# YCR016W – Uncharacterized protein YCR016W, Saccharomyces cerevisiae

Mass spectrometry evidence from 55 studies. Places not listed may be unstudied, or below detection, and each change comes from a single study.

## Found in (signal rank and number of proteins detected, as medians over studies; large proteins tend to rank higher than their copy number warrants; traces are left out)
- meiotic cells; no. 1200 of 2600 (1 study)
- cultured cells; no. 1500 of 3500 (49 studies, middle half 1300 to 2000)

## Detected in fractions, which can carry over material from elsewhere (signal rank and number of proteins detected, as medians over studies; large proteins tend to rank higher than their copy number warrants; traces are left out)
- cultured cells, 78,000 g pellet; no. 420 of 2800 (1 study)
- cultured cells, 24,000 g pellet; no. 520 of 3400 (1 study)
- cultured cells, chromatin; no. 840 of 4300 (2 studies, 820 to 850)
- cultured cells, 12,000 g pellet; no. 770 of 3600 (1 study)
- cultured cells, soluble fraction; no. 730 of 2700 (1 study)
- cultured cells, nucleus; no. 950 of 3400 (1 study)
- cultured cells, insoluble fraction; no. 940 of 3200 (1 study)
- cultured cells, 6,000 g pellet; no. 1200 of 4000 (1 study)

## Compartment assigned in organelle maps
- nucleus; yeast cells

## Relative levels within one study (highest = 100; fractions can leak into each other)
- fractions of cultured cells: 78,000 g pellet 100, 24,000 g pellet 96, 12,000 g pellet 68, 6,000 g pellet 49, down to cytosol 29

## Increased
- Saccharomyces cerevisiae cells | 2 h recovery vs YPE growth, wild type | 1.6× (n=3)

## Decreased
- wild-type Saccharomyces cerevisiae cells grown in SCD medium | tunicamycin (4 h) vs untreated | 2.1× (n=4)
- wild-type Saccharomyces cerevisiae cells grown in SCD medium | tunicamycin (4 h) vs untreated, in rpn4 deletion cells | 1.5× (n=4)
- Saccharomyces cerevisiae chemostat cultures at dilution rate 0.2 per hour | nitrogen limitation (C/N 50) vs carbon limitation | 1.4× (n=2)
- chromatin fraction of alpha-factor G1-arrested Saccharomyces cerevisiae cells | Zeocin vs untreated, in wild-type cells | 1.4× (n=3)
- whole-cell homogenate of Saccharomyces cerevisiae (strain SSY122) cells grown in SCD medium | 2 ug/ml tunicamycin (3 h) vs untreated | 1.8× (n=3)
- Saccharomyces cerevisiae cells | ethanol vs glucose as carbon source, wild type | 1.7× (n=4)

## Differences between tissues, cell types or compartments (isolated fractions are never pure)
- Saccharomyces cerevisiae cells expressing Elo3 bait grown in SCD complete medium | Elo3-isolated ER membranes vs whole cell lysate | 3.2× lower (n=3)
- Saccharomyces cerevisiae cells expressing Rtn1 bait grown in SCD complete medium | Rtn1-isolated ER membranes vs whole cell lysate | 3.7× lower (n=3)

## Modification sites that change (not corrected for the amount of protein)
- S21 phosphorylation (P25617): Saccharomyces cerevisiae wild-type cells grown in synthetic dextrose complete medium | nitrogen starvation vs exponential growth, wild type | 1.6× higher (n=6)
- S25 phosphorylation (P25617): Saccharomyces cerevisiae wild-type cells grown in synthetic dextrose complete medium | nitrogen starvation vs exponential growth, wild type | 1.9× higher (n=6)